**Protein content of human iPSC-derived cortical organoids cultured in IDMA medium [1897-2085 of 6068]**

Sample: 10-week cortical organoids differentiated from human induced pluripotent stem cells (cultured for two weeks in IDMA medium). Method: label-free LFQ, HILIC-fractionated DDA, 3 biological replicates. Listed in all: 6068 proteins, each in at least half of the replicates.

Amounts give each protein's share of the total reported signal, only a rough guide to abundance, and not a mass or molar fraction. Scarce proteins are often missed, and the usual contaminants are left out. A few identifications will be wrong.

* Vacuolar protein sorting-associated protein 26A (VPS26A) [O75436] — 83 ppm
* Mitochondrial chaperone BCS1 (BCS1L) [Q9Y276] — 83 ppm
* Protein NipSnap homolog 2 (NIPSNAP2) [O75323] — 83 ppm
* Leucine--tRNA ligase, mitochondrial (LARS2) [Q15031] — 83 ppm
* Small ribosomal subunit protein mS29 (DAP3) [P51398] — 83 ppm
* Serine/threonine-protein phosphatase 6 regulatory subunit 3 (PPP6R3) [Q5H9R7] — 83 ppm
* Disks large homolog 1 (DLG1) [Q12959] — 83 ppm
* Ras-related protein Ral-A (RALA) [P11233] — 83 ppm
* Transcription elongation factor SPT6 (SUPT6H) [Q7KZ85] — 83 ppm
* Latrophilin-3 (ADGRL3) [E7EUW2] — 83 ppm
* DDB1- and CUL4-associated factor 7 (DCAF7) [P61962] — 83 ppm
* ATP-dependent DNA helicase Q1 (RECQL) [P46063] — 82 ppm
* Rap1 GTPase-activating protein 2 (RAP1GAP2) [Q684P5] — 82 ppm
* NADH dehydrogenase [ubiquinone] iron-sulfur protein 4, mitochondrial (NDUFS4) [O43181] — 82 ppm
* Protein Hook homolog 3 (HOOK3) [Q86VS8] — 82 ppm
* Chromosome alignment-maintaining phosphoprotein 1 (CHAMP1) [Q96JM3] — 82 ppm
* RNA-binding protein 26 (RBM26) [Q5T8P6] — 82 ppm
* LIM domain and actin-binding protein 1 (LIMA1) [Q9UHB6] — 82 ppm
* Ubiquitin-fold modifier 1 (UFM1) [P61960] — 82 ppm
* Eukaryotic translation initiation factor 3 subunit H (EIF3H) [O15372] — 82 ppm
* Mothers against decapentaplegic homolog 1 (SMAD1) [Q15797] — 82 ppm
* Arf-GAP with coiled-coil, ANK repeat and PH domain-containing protein 2 (ACAP2) [Q15057] — 82 ppm
* ADP-sugar pyrophosphatase (NUDT5) [Q9UKK9] — 82 ppm
* Amyloid-beta A4 precursor protein-binding family A member 1 (APBA1) [Q02410] — 82 ppm
* Neuroserpin (SERPINI1) [Q99574] — 82 ppm
* 5'-3' exoribonuclease 2 (XRN2) [Q9H0D6] — 82 ppm
* Exocyst complex component 3 (EXOC3) [O60645] — 82 ppm
* Large ribosomal subunit protein P1 (RPLP1) [P05386] — 82 ppm, detected in 2 of 3
* Eukaryotic translation initiation factor 4 gamma 3 (EIF4G3) [O43432] — 82 ppm
* Diphosphoinositol polyphosphate phosphohydrolase 3-beta (NUDT11) [Q96G61] — 81 ppm
* Selenoprotein H (SELENOH) [Q8IZQ5] — 81 ppm
* Cysteine protease ATG4B (ATG4B) [Q9Y4P1] — 81 ppm
* Ubiquitin carboxyl-terminal hydrolase 15 (USP15) [Q9Y4E8] — 81 ppm
* Ras-related protein Rab-22A (RAB22A) [Q9UL26] — 81 ppm
* Protein SEC13 homolog (SEC13) [P55735] — 81 ppm
* Mitochondrial fission factor (MFF) [Q9GZY8] — 81 ppm
* Ras-related protein Rab-7L1 (RAB29) [O14966] — 81 ppm
* Tomoregulin-1 (TMEFF1) [Q8IYR6] — 81 ppm
* Cytokine-like nuclear factor N-PAC (GLYR1) [Q49A26] — 81 ppm
* Myelin protein zero-like protein 1 (MPZL1) [O95297] — 81 ppm
* Thymocyte nuclear protein 1 (THYN1) [Q9P016] — 81 ppm
* Ankycorbin (RAI14) [Q9P0K7] — 81 ppm
* Elongator complex protein 1 (ELP1) [O95163] — 81 ppm
* Roundabout homolog 1 (ROBO1) [Q9Y6N7] — 81 ppm
* MICOS complex subunit MIC26 (APOO) [Q9BUR5] — 81 ppm
* 26S proteasome non-ATPase regulatory subunit 9 (PSMD9) [O00233] — 81 ppm
* Serine/arginine repetitive matrix protein 1 (SRRM1) [Q8IYB3] — 80 ppm
* Dolichol-phosphate mannosyltransferase subunit 1 (DPM1) [O60762] — 80 ppm
* Hydroxyacylglutathione hydrolase, mitochondrial (HAGH) [Q16775] — 80 ppm
* Lysophosphatidylserine lipase ABHD12 (ABHD12) [Q8N2K0] — 80 ppm
* NADH dehydrogenase [ubiquinone] 1 subunit C2 (NDUFC2/NDUFC2-KCTD14) [O95298] — 80 ppm
* Tropomyosin 1 (TPM1) [Q6ZN40] — 80 ppm
* FAST kinase domain-containing protein 4 (TBRG4) [Q969Z0] — 80 ppm
* Small ribosomal subunit protein uS9m (MRPS9) [P82933] — 80 ppm
* Large ribosomal subunit protein eL43 (RPL37A) [P61513] — 80 ppm
* Serine/threonine-protein kinase Nek4 (NEK4) [P51957] — 80 ppm, detected in 2 of 3
* Splicing factor 1 (SF1) [Q15637] — 80 ppm
* Transcriptional repressor p66-beta (GATAD2B) [Q8WXI9] — 79 ppm
* Coiled-coil and C2 domain-containing protein 1A (CC2D1A) [Q6P1N0] — 79 ppm
* Septin-6 (SEPTIN6) [Q14141] — 79 ppm
* Regulation of nuclear pre-mRNA domain-containing protein 1A (RPRD1A) [Q96P16] — 79 ppm
* E3 ubiquitin-protein ligase TRIP12 (TRIP12) [Q14669] — 79 ppm
* Tetratricopeptide repeat protein 1 (TTC1) [Q99614] — 79 ppm
* Polyadenylate-binding protein-interacting protein 1 (PAIP1) [Q9H074] — 79 ppm
* Myeloid-derived growth factor (MYDGF) [Q969H8] — 79 ppm
* U4/U6 small nuclear ribonucleoprotein Prp31 (PRPF31) [Q8WWY3] — 79 ppm
* E3 ubiquitin-protein ligase HECTD1 (HECTD1) [Q9ULT8] — 79 ppm
* Toll-interacting protein (TOLLIP) [Q9H0E2] — 78 ppm
* Protein phosphatase 1G (PPM1G) [O15355] — 78 ppm
* Putative heat shock protein HSP 90-beta 4 (HSP90AB4P) [Q58FF6] — 78 ppm
* Rho GTPase-activating protein 5 (ARHGAP5) [Q13017] — 78 ppm
* U2 small nuclear ribonucleoprotein B'' (SNRPB2) [P08579] — 78 ppm
* Cytochrome b-c1 complex subunit 8 (UQCRQ) [O14949] — 78 ppm
* Vacuolar protein sorting-associated protein 18 homolog (VPS18) [Q9P253] — 78 ppm
* Nebulette (NEBL) [O76041] — 78 ppm
* Armadillo repeat-containing protein 1 (ARMC1) [Q9NVT9] — 78 ppm
* Copine-3 (CPNE3) [O75131] — 78 ppm
* Cyclin-dependent kinase 16 (CDK16) [Q00536] — 78 ppm
* WD repeat-containing protein 48 (WDR48) [Q8TAF3] — 78 ppm
* Protein Red (IK) [Q13123] — 78 ppm
* SWI/SNF-related matrix-associated actin-dependent regulator of chromatin subfamily A member 2 (SMARCA2) [P51531] — 78 ppm
* Dual specificity mitogen-activated protein kinase kinase 6 (MAP2K6) [P52564] — 78 ppm
* Isochorismatase domain-containing protein 1 (ISOC1) [Q96CN7] — 77 ppm
* Large ribosomal subunit protein eL38 (RPL38) [P63173] — 77 ppm
* Double-stranded RNA-binding protein Staufen homolog 1 (STAU1) [O95793] — 77 ppm
* Vacuolar protein sorting-associated protein 53 homolog (VPS53) [Q5VIR6] — 77 ppm
* Sorting nexin-6 (SNX6) [Q9UNH7] — 77 ppm
* Gamma-aminobutyric acid receptor subunit beta-3 (GABRB3) [P28472] — 77 ppm
* Double-stranded RNA-binding protein Staufen homolog 2 (STAU2) [Q9NUL3] — 77 ppm
* Guanylate cyclase soluble subunit beta-1 (GUCY1B1) [Q02153] — 77 ppm
* Secretory carrier-associated membrane protein 1 (SCAMP1) [O15126] — 77 ppm
* YTH domain-containing family protein 3 (YTHDF3) [Q7Z739] — 77 ppm
* Growth arrest-specific protein 7 (GAS7) [O60861] — 77 ppm
* Alpha-2-macroglobulin receptor-associated protein (LRPAP1) [P30533] — 77 ppm
* Tripeptidyl-peptidase 1 (TPP1) [O14773] — 77 ppm
* Gamma-adducin (ADD3) [Q9UEY8] — 77 ppm
* Enhancer of mRNA-decapping protein 3 (EDC3) [Q96F86] — 77 ppm
* Membrane-associated phosphatidylinositol transfer protein 1 (PITPNM1) [O00562] — 77 ppm
* NAD(P)H-hydrate epimerase (NAXE) [Q8NCW5] — 77 ppm
* Sorbitol dehydrogenase (SORD) [Q00796] — 77 ppm
* Phosphatidylinositide phosphatase SAC2 (INPP5F) [Q9Y2H2] — 77 ppm
* Proliferating cell nuclear antigen (PCNA) [P12004] — 77 ppm
* NudC domain-containing protein 1 (NUDCD1) [Q96RS6] — 77 ppm
* Calcipressin-1 (RCAN1) [P53805] — 77 ppm
* Selenocysteine-specific elongation factor (EEFSEC) [P57772] — 76 ppm
* Integrin beta-1 (ITGB1) [P05556] — 76 ppm
* Breast cancer anti-estrogen resistance protein 1 (BCAR1) [P56945] — 76 ppm
* Mitochondrial-processing peptidase subunit beta (PMPCB) [O75439] — 76 ppm
* Probable E3 ubiquitin-protein ligase IRF2BPL (IRF2BPL) [Q9H1B7] — 76 ppm
* Calcium/calmodulin-dependent protein kinase type IV (CAMK4) [Q16566] — 76 ppm
* NADH-ubiquinone oxidoreductase chain 5 (MT-ND5) [P03915] — 76 ppm
* Selenide, water dikinase 1 (SEPHS1) [P49903] — 76 ppm
* Chondroitin sulfate proteoglycan 5 (CSPG5) [O95196] — 76 ppm
* Interferon-induced, double-stranded RNA-activated protein kinase (EIF2AK2) [P19525] — 76 ppm
* Glutathione S-transferase 3, mitochondrial (MGST3) [O14880] — 76 ppm
* Nuclear pore complex protein Nup153 (NUP153) [P49790] — 76 ppm
* Craniofacial development protein 1 (CFDP1) [Q9UEE9] — 76 ppm
* Protein phosphatase 1 regulatory subunit 1B (PPP1R1B) [Q9UD71] — 76 ppm
* Peptidyl-prolyl cis-trans isomerase NIMA-interacting 1 (PIN1) [Q13526] — 75 ppm
* Signal recognition particle subunit SRP54 (SRP54) [P61011] — 75 ppm
* 5'-AMP-activated protein kinase subunit gamma-1 (PRKAG1) [P54619] — 75 ppm
* Coronin-1B (CORO1B) [Q9BR76] — 75 ppm
* Symplekin (SYMPK) [Q92797] — 75 ppm
* TGF-beta-activated kinase 1 and MAP3K7-binding protein 1 (TAB1) [Q15750] — 75 ppm
* Elongation factor G, mitochondrial (GFM1) [Q96RP9] — 75 ppm
* Ras-related protein Rab-5B (RAB5B) [P61020] — 75 ppm
* Probable E3 ubiquitin-protein ligase HERC4 (HERC4) [Q5GLZ8] — 75 ppm
* Adhesion G-protein coupled receptor G1 (ADGRG1) [Q9Y653] — 75 ppm
* Prostaglandin E synthase 3 (PTGES3) [Q15185] — 75 ppm
* ADP-ribosylation factor 5 (ARF5) [P84085] — 75 ppm
* Ribosomal oxygenase 1 (RIOX1) [Q9H6W3] — 75 ppm
* Lysophospholipase D GDPD1 (GDPD1) [Q8N9F7] — 75 ppm
* CD59 glycoprotein (CD59) [P13987] — 75 ppm
* Protein kinase C and casein kinase substrate in neurons protein 2 (PACSIN2) [Q9UNF0] — 75 ppm
* Large ribosomal subunit protein uL13 (RPL13A) [P40429] — 75 ppm
* E3 ubiquitin-protein ligase LRSAM1 (LRSAM1) [Q6UWE0] — 74 ppm
* Calpain-2 catalytic subunit (CAPN2) [P17655] — 74 ppm
* Pyridoxine-5'-phosphate oxidase (PNPO) [Q9NVS9] — 74 ppm
* Lysophosphatidylcholine acyltransferase 1 (LPCAT1) [Q8NF37] — 74 ppm
* Glucosamine-6-phosphate deaminase 2 (GNPDA2) [Q8TDQ7] — 74 ppm
* DnaJ homolog subfamily B member 6 (DNAJB6) [O75190] — 74 ppm
* Disks large-associated protein 4 (DLGAP4) [Q9Y2H0] — 74 ppm
* Sorting nexin-1 (SNX1) [Q13596] — 74 ppm
* Neural cell adhesion molecule L1-like protein (CHL1) [O00533] — 74 ppm
* Myotrophin (MTPN) [P58546] — 74 ppm
* Ephrin type-A receptor 5 (EPHA5) [P54756] — 74 ppm
* Serine/threonine-protein kinase BRSK2 (BRSK2) [Q8IWQ3] — 74 ppm
* Mitochondrial adenyl nucleotide antiporter SLC25A24 (SLC25A24) [Q6NUK1] — 74 ppm
* Signal transducer and activator of transcription 1-alpha/beta (STAT1) [P42224] — 74 ppm
* Metastasis-associated protein MTA1 (MTA1) [Q13330] — 74 ppm
* 28 kDa heat- and acid-stable phosphoprotein (PDAP1) [Q13442] — 73 ppm
* Small COPII coat GTPase SAR1B (SAR1B) [Q9Y6B6] — 73 ppm
* Oxysterol-binding protein-related protein 1 (OSBPL1A) [Q9BXW6] — 73 ppm
* Ral GTPase-activating protein subunit alpha-1 (RALGAPA1) [Q6GYQ0] — 73 ppm
* SRSF protein kinase 1 (SRPK1) [Q96SB4] — 73 ppm
* Adenylate kinase isoenzyme 5 (AK5) [Q9Y6K8] — 73 ppm
* Cytosolic carboxypeptidase 1 (AGTPBP1) [Q9UPW5] — 73 ppm
* Myosin regulatory light chain 12A (MYL12A/MYL12B) [P19105] — 73 ppm
* RNA helicase aquarius (AQR) [O60306] — 73 ppm
* Thioredoxin reductase 2, mitochondrial (TXNRD2) [Q9NNW7] — 73 ppm
* NADH dehydrogenase [ubiquinone] 1 alpha subcomplex subunit 7 (NDUFA7) [O95182] — 73 ppm
* Heme-binding protein 1 (HEBP1) [Q9NRV9] — 73 ppm
* DNA-binding protein SATB2 (SATB2) [Q9UPW6] — 73 ppm
* Nuclear pore membrane glycoprotein 210 (NUP210) [Q8TEM1] — 73 ppm
* Geranylgeranyl transferase type-2 subunit alpha (RABGGTA) [Q92696] — 73 ppm
* STE20/SPS1-related proline-alanine-rich protein kinase (STK39) [Q9UEW8] — 73 ppm
* Dolichyl-diphosphooligosaccharide--protein glycosyltransferase subunit STT3A (STT3A) [P46977] — 73 ppm
* Plexin-D1 (PLXND1) [Q9Y4D7] — 73 ppm
* MAGUK p55 subfamily member 2 (MPP2) [Q14168] — 73 ppm
* E3 UFM1-protein ligase 1 (UFL1) [O94874] — 72 ppm
* Ubiquitin conjugation factor E4 A (UBE4A) [Q14139] — 72 ppm
* Monoacylglycerol lipase ABHD6 (ABHD6) [Q9BV23] — 72 ppm
* Large ribosomal subunit protein uL6 (RPL9) [P32969] — 72 ppm
* Protein LZIC (LZIC) [Q8WZA0] — 72 ppm
* Disintegrin and metalloproteinase domain-containing protein 10 (ADAM10) [O14672] — 72 ppm
* ATP-dependent DNA/RNA helicase DHX36 (DHX36) [Q9H2U1] — 72 ppm
* Long-chain-fatty-acid--CoA ligase 6 (ACSL6) [Q9UKU0] — 72 ppm
* 3',5'-cyclic-AMP phosphodiesterase 4D (PDE4D) [Q08499] — 72 ppm
* Proteasomal ubiquitin receptor ADRM1 (ADRM1) [Q16186] — 72 ppm
* Ras-related protein Rab-12 (RAB12) [Q6IQ22] — 72 ppm
* NADH dehydrogenase [ubiquinone] 1 beta subcomplex subunit 9 (NDUFB9) [Q9Y6M9] — 72 ppm
* WD repeat-containing protein 5 (WDR5) [P61964] — 72 ppm
* Lanosterol 14-alpha demethylase (CYP51A1) [Q16850] — 72 ppm
* Nuclear pore complex protein Nup107 (NUP107) [P57740] — 72 ppm
* Ras-related protein Rab-4A (RAB4A) [P20338] — 72 ppm
* U4/U6 small nuclear ribonucleoprotein Prp3 (PRPF3) [O43395] — 71 ppm
* GTP-binding protein Di-Ras2 (DIRAS2) [Q96HU8] — 71 ppm
* Protocadherin-17 (PCDH17) [O14917] — 71 ppm
* Nucleolar and coiled-body phosphoprotein 1 (NOLC1) [Q14978] — 71 ppm